== Cricetulus griseus Hmox1 Heme oxygenase ==

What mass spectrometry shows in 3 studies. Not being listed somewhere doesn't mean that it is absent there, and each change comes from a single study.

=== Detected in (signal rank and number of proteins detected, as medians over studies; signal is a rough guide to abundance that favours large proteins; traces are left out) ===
- CHO-K1 cells [#420 of 4400 (3 studies, 340 to 910)]
- CHO-K1GS cells [#440 of 4700 (1 study)]

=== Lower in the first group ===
- stationary phase (168 h) vs exponential growth phase (96 h) [non-antibody-producing CHO-K1GS cells grown in shake-flask culture]: 3.9x (n=4)